**COL1A2, Collagen type I alpha 2 chain, Macaca fascicularis**

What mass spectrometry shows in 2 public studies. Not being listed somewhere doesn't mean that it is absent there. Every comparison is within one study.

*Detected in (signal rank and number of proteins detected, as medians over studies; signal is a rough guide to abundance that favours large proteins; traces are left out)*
  spinal cord | #2400 of 5200 (1 study)
  liver | #2500 of 4300 (1 study)
  cerebral cortex | #2800 of 5300 (1 study)